== yoeB Toxin YoeB in Escherichia coli [P69348] ==

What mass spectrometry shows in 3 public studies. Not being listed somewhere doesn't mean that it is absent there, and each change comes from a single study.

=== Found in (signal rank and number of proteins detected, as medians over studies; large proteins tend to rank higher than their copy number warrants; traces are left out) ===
* biofilm  #1400 of 2500 (1 study)
* biofilm (Proteus mirabilis with Escherichia coli)  #3700 of 5300 (1 study)

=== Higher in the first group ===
* Escherichia coli K-12 MG1655 cells grown in Gutnick minimal medium and nitrogen-starved for 24 h | hfq deletion vs wild type | 1.3× (n=3)